smg-2 (Regulator of nonsense transcripts 1), Caenorhabditis elegans

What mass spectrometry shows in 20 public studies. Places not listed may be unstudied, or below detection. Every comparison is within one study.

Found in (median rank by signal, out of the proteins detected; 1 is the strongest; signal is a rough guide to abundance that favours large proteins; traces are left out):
  embryo | no. 860 of 1900 (1 study)
  whole animal | no. 1400 of 5000 (3 studies, 960 to 1600)
  young adult | no. 2000 of 5200 (2 studies)
  gonad | no. 1600 of 2500 (1 study)
  whole body | no. 2200 of 5200 (5 studies, 2100 to 3000)
  whole organism | no. 2100 of 4500 (5 studies, 1600 to 2700)
  L4 larva | no. 3000 of 6000 (1 study)
  gravid adult | no. 2300 of 3400 (1 study)

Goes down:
  added Sip1 vs no added chaperone, in soluble fraction of lysate from non-synchronized hsp-17 deletion Caenorhabditis elegans heated at 37 °C: 2.4× (n=4)

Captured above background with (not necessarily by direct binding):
  unmodified C RNA bait vs beads only, in streptavidin bead pull-downs from gravid adult Caenorhabditis elegans lysate: 11× (n=3)

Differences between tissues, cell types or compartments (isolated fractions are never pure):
  gonad vs intestine, tissue pooled from five worms, in Caenorhabditis elegans: 6.6× higher (n=4)